**Bos taurus PCK2 Phosphoenolpyruvate carboxykinase 2, mitochondrial**

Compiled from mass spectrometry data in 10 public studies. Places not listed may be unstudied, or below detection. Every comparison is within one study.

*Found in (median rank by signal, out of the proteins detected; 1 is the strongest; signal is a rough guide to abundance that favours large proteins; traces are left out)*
* kidney — rank 34 of 5200 (1 study)
* submandibular gland — rank 240 of 3100 (1 study)
* MDBK cells — rank 630 of 3100 (1 study)
* MDBK cells (Bos taurus with Caprine alphaherpesvirus 1) — rank 660 of 3100 (1 study)
* rumen epithelium — rank 680 of 3000 (1 study)
* myoblasts — rank 1100 of 4800 (1 study)
* anterior pituitary — rank 1100 of 3800 (1 study)
* granulosa cells — rank 1400 of 4100 (1 study)
* endometrial epithelial cells — rank 920 of 1700 (1 study)
* arcuate nucleus — rank 1700 of 4300 (1 study)
* sperm — rank 1500 of 2500 (1 study)

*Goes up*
* primary bovine myoblast lines derived from skeletal muscle and expanded in culture | conventional differentiation medium vs undifferentiated myoblasts in myoblast medium | 1.6-fold (n=2)